RHTO_06324 – Kinetochore protein NDC80 in Rhodotorula toruloides

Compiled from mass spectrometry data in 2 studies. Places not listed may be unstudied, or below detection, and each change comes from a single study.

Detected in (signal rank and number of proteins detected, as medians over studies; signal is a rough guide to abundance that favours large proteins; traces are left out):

cultured cells; #1400 of 2000 (1 study)

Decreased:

Rhodotorula toruloides cells grown on xylose in batch bioreactors | 120 h stationary phase vs 48 h exponential phase | 2× (n=3)
Rhodotorula toruloides cells grown on xylose in batch bioreactors | 168 h late stationary phase vs 48 h exponential phase | 2.9× (n=3)